## Synaptic vesicle glycoprotein 2B (SV2B) in Homo sapiens

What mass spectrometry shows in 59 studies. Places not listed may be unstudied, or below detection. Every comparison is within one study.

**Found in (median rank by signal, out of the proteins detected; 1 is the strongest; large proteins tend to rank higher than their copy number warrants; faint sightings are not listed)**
* temporal cortex	#160 of 4800 (2 studies, 150 to 170)
* prefrontal cortex	#430 of 5000 (2 studies, 240 to 620)
* perirhinal cortex	#450 of 4900 (1 study)
* cerebral cortex	#480 of 5500 (5 studies, 410 to 780)
* entorhinal cortex	#540 of 4800 (1 study)
* olfactory bulb	#460 of 3300 (1 study)
* CA1 region of hippocampus	#640 of 5300 (1 study)
* white matter	#570 of 4000 (2 studies, 440 to 710)
* meninges	#450 of 2400 (1 study)
* premotor cortex	#560 of 3700 (1 study)
* cerebellum	#600 of 3700 (5 studies, 71 to 1600)
* frontal cortex	#590 of 3500 (6 studies, 420 to 1300)
* temporal lobe	#650 of 3800 (1 study)
* hippocampus	#710 of 4100 (4 studies, 320 to 1300)
* retina	#760 of 4100 (2 studies, 650 to 870)
* occipital cortex	#860 of 3800 (1 study)
* middle temporal gyrus	#800 of 3200 (1 study)
* motor cortex	#820 of 3000 (1 study)
* sensorimotor cortex	#910 of 3200 (1 study)
* brain	#1100 of 4900 (4 studies, 700 to 4100)
* parietal cortex	#1100 of 3700 (1 study)
* hippocampal graft (Homo sapiens with Mus musculus)	#1800 of 7600 (1 study)
* cerebellar cortex	#960 of 1500 (1 study)
* amygdala	#1000 of 1700 (1 study)
* brainstem	#1600 of 4000 (1 study)
* dorsolateral prefrontal cortex	#1400 of 2800 (1 study)
* substantia nigra	#2000 of 5000 (2 studies, 1800 to 2300)
* Merkel cell carcinoma xenograft tumor (Homo sapiens with Mus musculus)	#3200 of 11000 (1 study)
* dentate gyrus	#2200 of 4900 (1 study)
* medulloblastoma	#3400 of 8200 (1 study)
* medulloblastoma tumor	#3400 of 8300 (1 study)
* cortical organoids	#3000 of 6100 (1 study)
* paraganglioma	#2400 of 3500 (1 study)
* iPSC-derived neurons	#3900 of 6900 (3 studies, 3300 to 4500)
* induced neurons	#4600 of 8700 (2 studies, 3300 to 6000)
* NCI-H660 cells	#6200 of 9500 (1 study)

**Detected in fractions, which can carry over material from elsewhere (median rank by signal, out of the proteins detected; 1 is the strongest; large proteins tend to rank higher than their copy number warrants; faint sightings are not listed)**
* prefrontal cortex, small extracellular vesicles	#66 of 510 (1 study)
* middle frontal gyrus, membranes	#140 of 1700 (1 study)
* cerebral cortex, synaptoneurosomes	#330 of 5400 (1 study)
* cerebral cortex, sarkosyl-insoluble fraction	#210 of 1800 (1 study)
* cerebral cortex, synaptosomes	#200 of 840 (1 study)
* prefrontal cortex, large extracellular vesicles	#240 of 1100 (1 study)
* angular gyrus, Sarkosyl-soluble fraction	#560 of 4000 (1 study)
* retina, RIPA buffer extract	#680 of 4600 (1 study)
* retina, extracellular vesicles	#380 of 1300 (1 study)
* white matter, extracellular vesicles	#710 of 3500 (1 study)
* hippocampus, lysis buffer extract	#840 of 4300 (1 study)
* hippocampus, RIPA buffer extract	#870 of 4200 (1 study)
* cerebral cortex, microvessels	#1400 of 6100 (1 study)
* angular gyrus, sarkosyl-insoluble fraction	#1700 of 7500 (1 study)

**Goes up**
* cortical organoids (IDMA medium) vs undifferentiated iPSCs, in 10-week cortical organoids differentiated from human induced pluripotent stem cells vs human induced pluripotent stem cells (UCLiOO017-A-1 line): quantified only in IDMA organoid (n=3)
* cortical organoids (BrainPhys medium) vs undifferentiated iPSCs, in 10-week cortical organoids differentiated from human induced pluripotent stem cells vs human induced pluripotent stem cells (UCLiOO017-A-1 line): quantified only in BrainPhys organoid (n=3)
* Ngn2-induced neurons (18 days) vs hiPSCs, in human hiPSC-derived Ngn2-induced neurons vs human hiPSCs: 23× (n=2)
* 9 days of differentiation vs undifferentiated iPSCs, in human iPSC-derived NGN2-induced glial-free excitatory neurons (igNeurons) differentiated from iPSCs: quantified only in Day 9 (n=3)
* day 40 neurons vs undifferentiated iPSCs, in human iPSC-derived NGN2-induced glial-free excitatory neurons (igNeurons) differentiated from iPSCs: quantified only in Day 40 (n=3)
* day 7 of neuronal induction vs undifferentiated iPSCs, in human iPSC-derived cells carrying doxycycline-inducible NGN2, cultured feeder-free: quantified only in Day 7 neurons (n=3)
* day 14 of neuronal induction vs undifferentiated iPSCs, in human iPSC-derived cells carrying doxycycline-inducible NGN2, cultured feeder-free: quantified only in Day 14 neurons (n=3)
* day 7 of neuronal differentiation vs undifferentiated iPSCs, in human KOLF2.1J iPSCs differentiated into neurons in culture: quantified only in day 7 (n=5)
* day 10 of neuronal differentiation vs undifferentiated iPSCs, in human KOLF2.1J iPSCs differentiated into neurons in culture: quantified only in day 10 (n=5)
* day 14 of neuronal differentiation vs undifferentiated iPSCs, in human KOLF2.1J iPSCs differentiated into neurons in culture: quantified only in day 14 (n=5)
* day 21 of neuronal differentiation vs undifferentiated iPSCs, in human KOLF2.1J iPSCs differentiated into neurons in culture: quantified only in day 21 (n=5)
* day 28 of neuronal differentiation vs undifferentiated iPSCs, in human KOLF2.1J iPSCs differentiated into neurons in culture: quantified only in day 28 (n=5)

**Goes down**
* development group (neonates and infants) vs children and adults, in brain microvessels isolated from post-mortem human cortex: 3.2× (n=10)
* FAM134C-GFP rescue vs double knockout without rescue, in human H9 embryonic stem cell-derived induced neurons at day 12 of differentiation: 1.3× (n=3)
* HSV-1 (MOI 1, 5 days) vs mock infection, in human iPSC-derived (KOLF2.1J) neurons differentiated for 21 days: 2× (n=3)
* doxycycline-induced EWSR1-FLI1 knockdown vs untreated, in human POE Ewing sarcoma cells with doxycycline-inducible EWSR1-FLI1 shRNA: 1.9× (n=3)
* semantic dementia vs non-demented controls, in laser-microdissected grey matter of temporal cortex from human post-mortem brain: 1.6× (n=22)

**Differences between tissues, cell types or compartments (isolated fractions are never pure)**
* isolated cerebral vessels vs bulk cortical tissue, in cortical brain tissue of healthy adult humans: 9× lower (n=4)
* large EVs vs small EVs, both from non-demented controls, in Homo sapiens prefrontal cortex: 5.3× lower (n=3, technical repeats)
* white matter vs cortex in control brain, in laser-microdissected formalin-fixed post-mortem human brain tissue: 15× lower (n=3)